# Rattus norvegicus Nktr, peptidylprolyl isomerase

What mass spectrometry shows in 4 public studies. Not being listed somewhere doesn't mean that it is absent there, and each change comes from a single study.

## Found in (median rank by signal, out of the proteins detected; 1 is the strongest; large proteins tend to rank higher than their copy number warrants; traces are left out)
- R28 cells | rank 2600 of 4200 (1 study)
- heart primordium | rank 4200 of 7200 (1 study)
- INS-1E cells | rank 5100 of 10000 (1 study)
- primitive heart tube | rank 4400 of 7100 (1 study)
- neurointermediate lobe of pituitary | rank 4900 of 7800 (1 study)

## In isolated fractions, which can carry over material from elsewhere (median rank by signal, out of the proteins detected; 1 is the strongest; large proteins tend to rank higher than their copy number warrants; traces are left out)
- INS-1E cells, nucleus | rank 1800 of 9300 (1 study)

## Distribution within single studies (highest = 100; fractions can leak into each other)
- fractions of INS-1E cells: nucleus 100, cytoplasm 26, whole 14, membranes 4

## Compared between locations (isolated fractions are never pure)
- Rattus norvegicus INS-1E cells; membrane fraction vs total lysate: 3.8-fold lower (n=3)
- Rattus norvegicus INS-1E cells; nucleus vs total lysate: 6.5-fold higher (n=3)